## Uncharacterized protein (HN1L) in Gallus gallus

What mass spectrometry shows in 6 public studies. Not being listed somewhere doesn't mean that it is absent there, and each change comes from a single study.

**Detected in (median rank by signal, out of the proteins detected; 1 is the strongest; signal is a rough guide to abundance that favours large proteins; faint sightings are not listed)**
- DT40 cells: rank 420 of 6100 (1 study)
- chondrogenic micromass culture: rank 1300 of 5900 (1 study)
- bursa of Fabricius (Gallus gallus with Reticuloendotheliosis virus): rank 1300 of 5600 (1 study)
- midbrain: rank 1500 of 5800 (1 study)

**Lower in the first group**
- day 15 vs day 1 of chondrogenic culture, in chondrogenic micromass cultures from chicken embryonic limb bud chondroprogenitor cells: quantified only in Day 1 (n=3)
- day 6 vs day 1 of chondrogenic culture, in chondrogenic micromass cultures from chicken embryonic limb bud chondroprogenitor cells: quantified only in Day 1 (n=3)

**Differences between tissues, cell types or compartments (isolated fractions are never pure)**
- migrasomes (collagen) vs cell body, in Gallus gallus embryo cells: 1.7× lower (n=3)
- migrasomes (trypsin) vs cell body, in Gallus gallus embryo cells: 1.8× lower (n=2)

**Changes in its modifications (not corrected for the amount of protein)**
- S62 phosphorylation (F1P0P0): 4 h incubation at 37.8 °C vs diapause, in chicken embryos (blastoderm): 1.7× lower (n=3)